# Ribosomal protein L19 (LOC100818880) in Glycine max

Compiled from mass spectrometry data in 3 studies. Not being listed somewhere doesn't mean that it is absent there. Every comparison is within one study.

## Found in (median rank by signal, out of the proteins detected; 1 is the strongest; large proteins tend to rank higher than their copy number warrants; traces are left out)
seed — no. 1600 of 3500 (1 study)
radicle — no. 2000 of 3100 (1 study)

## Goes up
flooding (2 days) vs non-flooded, in wild type [roots including hypocotyl of 4-day-old soybean seedlings, cultivar Enrei]: quantified only in WT flooded (n=3)
flooding (2 days) vs non-flooded, in mutant line [roots including hypocotyl of 4-day-old soybean seedlings, flooding-tolerant mutant line]: quantified only in Mutant flooded (n=3)